== NCU08273 (Plasma membrane channel protein) in Neurospora crassa ==

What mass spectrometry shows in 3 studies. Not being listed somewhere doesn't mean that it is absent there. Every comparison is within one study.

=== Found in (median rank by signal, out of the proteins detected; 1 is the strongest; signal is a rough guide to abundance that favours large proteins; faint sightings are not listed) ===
• conidia; no. 1000 of 3600 (1 study)
• mycelium; no. 1000 of 3600 (1 study)
• cultured cells; no. 1500 of 3200 (2 studies, 1000 to 1900)